**ispG, 4-hydroxy-3-methylbut-2-en-1-yl diphosphate synthase (flavodoxin), Bordetella pertussis**

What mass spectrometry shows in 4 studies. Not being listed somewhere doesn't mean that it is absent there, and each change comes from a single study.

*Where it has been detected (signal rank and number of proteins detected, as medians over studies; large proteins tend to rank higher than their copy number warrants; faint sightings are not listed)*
- cultured cells: #590 of 1500 (3 studies, 470 to 840)

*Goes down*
- iron-depleted vs iron-replete medium, wild type, in Bordetella pertussis Tohama I cultured in Steiner-Scholte medium: quantified only in WT iron-replete (n=4)
- iron-depleted vs iron-replete medium, hfq mutant, in Bordetella pertussis Tohama I cultured in Steiner-Scholte medium: quantified only in hfq mutant iron-replete (n=4)